## LIM and senescent cell antigen-like-containing domain protein (Lims1), Cavia porcellus

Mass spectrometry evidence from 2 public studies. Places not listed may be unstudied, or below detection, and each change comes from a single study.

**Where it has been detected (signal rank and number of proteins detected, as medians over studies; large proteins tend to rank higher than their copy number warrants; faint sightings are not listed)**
* choroid [rank 740 of 6700 (1 study)]
* sclera [rank 940 of 6100 (1 study)]
* retina [rank 2300 of 6600 (1 study)]

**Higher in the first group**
* left ventricle free wall of guinea pig hearts | aortic constriction plus isoproterenol heart failure vs sham control | 1.3-fold (n=4)